Title: si:dkeyp-82a1.6 – si:dkeyp-82a1.6 in Danio rerio

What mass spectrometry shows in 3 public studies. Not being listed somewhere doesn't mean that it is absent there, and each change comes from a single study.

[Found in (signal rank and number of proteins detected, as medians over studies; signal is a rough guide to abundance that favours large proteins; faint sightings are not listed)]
• larval trunk [rank 2700 of 6800 (1 study)]
• atrium [rank 3300 of 5300 (1 study)]
• embryo [rank 4000 of 7700 (1 study)]
• ventricle [rank 3300 of 5000 (1 study)]